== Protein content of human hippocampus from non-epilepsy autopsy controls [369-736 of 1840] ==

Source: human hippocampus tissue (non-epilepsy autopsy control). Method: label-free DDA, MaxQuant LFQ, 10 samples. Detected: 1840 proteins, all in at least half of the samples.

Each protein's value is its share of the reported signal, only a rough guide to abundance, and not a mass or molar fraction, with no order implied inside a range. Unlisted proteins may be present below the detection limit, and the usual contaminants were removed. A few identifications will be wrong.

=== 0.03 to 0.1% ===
AARS1; ABAT; ACTR1A; AHCY; AKR1B1; ALDH2; ALDH5A1; ALDH7A1; ANXA5; ARPC3; ARPC4; ATP2B3; ATP5MG; ATP6V1H; BSG; CA1; CACNA2D1; CADM2; CADM3; CADPS; CAMK2D; CAMKV; CAND1; CANX.
CAP1; CAPZB; CCT2; CCT3; CCT4; CCT5; CCT7; CNRIP1; COPS2; COPS3; CORO1A; CORO1C; COTL1; COX6B1; CRAT; CRIP2; CST3; CYB5R3; CYC1; CYCS; CYFIP2; DCTN2; DECR1; DLAT.
DNAJA1; DPP6; DSTN; EIF4H; EIF5A/EIF5A2/EIF5AL1; ENSA; EPB41L2; ESD; FABP7; FSCN1; FTL; GLOD4; GLS; GNAI1; GNAI2; GRHPR; GRIA2; GSTM2; HADH; HADHA; HAGH; HNRNPA2B1; HRAS; HSPA12A.
HSPA4; ICAM5; IDH3B; IGKC; IGLL5/IGLC1; IGSF8; IMMT; KPNB1; LANCL1; LASP1; MAOB; MAP2K4; MAP4; MAP6; ME3; MGST3; MSN; MTCH2; NAP1L1; NAPA; NCAM2; NCAN; NCOA7; NDRG1.
NDRG4; NDUFA2; NDUFA9; NDUFB10; NDUFB11; NDUFB4; NDUFV1; NDUFV2; NEDD8; NPM1; NPTX1; NPTXR; NRCAM; OMG; OPA1; OTUB1; PAFAH1B2; PDIA3; PFKP; PFN2; PGRMC1; PHPT1; PITPNA; PPM1E.
PPP2CB; PRNP; PRRT2; PTGDS; PTPA; PURA; RAB11B/RAB11A; RAB14; RAB3C; RAB7A; REEP5; RHOB; RTN1; RTN4; S100A13; SCFD1; SDHA; SEPTIN6; SERPINA1; SFXN1; SH3BGRL3; SLC25A12; SLC2A3/SLC2A14; SLC3A2.
SSBP1; ST13/ST13P5; SUMO2/SUMO4; SV2A; TCP1; TF; TOMM70; TPPP3; TPT1; UQCRB; UQCRQ; VAT1; WASF1; YKT6.

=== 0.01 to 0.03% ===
ABI1; ACOT13; ACTN4; ACYP2; ADD3; ADH5; ADIRF; AHCYL1; AHNAK; AHNAK2; AK3; AK4; AKAP12; AKR7A2; ALDH4A1; ALDH9A1; ANXA11; AP1B1; AP2A2; AP3B2; APOA1; APOD; APOE; APOO; ARF4.
ARHGAP1; ARPC2; ATP2A2; ATP2B2; ATP2B4; ATP5MK; ATP6V1F; ATP8A1; BLVRB; BSN; CADM1; CADM4; CALU; CAMK1D; CD99L2; CDH2; CDK5; CHCHD6; CHGB; CLIC4; CLIP2; CLU; CNTNAP1; CPE; CPNE6.
CRYL1; CSTB; CTNNA2; CTNNB1; CYRIB; DCLK1; DDT/DDTL; DDX1; DLG4; DLST; DMTN; DNA2; DNAJC6; DNM3; DYNC1I1; DYNC1LI2; DYNLL1; EEF1G; EEF2; EHD3; ENOPH1; ENPP6; EPDR1; EPHX1; ETFB.
EZR; FABP5; FAM162A; FARSB; FASN; FBXO2; FDPS; FHL1; FKBP3; FLOT2; GANAB; GCSH; GIT1; GJA1; GNAQ; GNG12; GPD1; GPD2; GSR; HADHB; HDHD3; HEPACAM; HMGB1/HMGB1P1; HNRNPA3; HNRNPC.
HNRNPD; HSPA4L; IMPA1; KIAA0513; KLC1; LANCL2; LETM1; LY6H; MAOA; MAPK3; MPI; MYL12A/MYL12B; MYO5A; NANS; NARS1; NCS1; NDUFA12; NDUFA3; NDUFA5; NDUFA8; NDUFB3; NDUFB8; NDUFB9; NDUFC2; NEDD4L.
NHERF1; OGDH; OGDHL; OLA1; OPALIN; P4HB; PACS1; PAFAH1B1; PAFAH1B3; PAK1; PCBP1; PCDH1; PCSK1N; PDCD6; PDXP; PFKL; PGD; PGLS; PGM2L1; PHYHIP; PHYHIPL; PIP4K2A; PITHD1; PITRM1; PMP2.
PPA1; PPIB; PPP2CA; PPP3CB; PPT1; PRKAR2B; PRKCSH; PRPS1/PRPS1L1; PRXL2A; PSMA5; PSMA6; PSMD11; PSMD2; RAB35; RAB8B; RAD23B; RANBP1; RAP1GDS1; RCN2; RHOA; RIDA; RNH1; RPL31; RPL7; RPS25.
RUFY3; S100A1; SARS1; SCAMP1; SDHB; SEC31A; SEPTIN4; SEPTIN9; SET/SETSIP; SGIP1; SH3GL1; SH3GLB2; SLC25A11; SLC44A1; SLC8A2; SRI; STRAP; STX12; SUCLG1; SYNGAP1; SYNGR3; SYNPR; TBCA; TBCB; TOLLIP.
TPD52; TRIM2; TTYH1; TUBA8; TXNL1; UQCRH/UQCRHL; USP5; VAPA; VPS35; WARS1.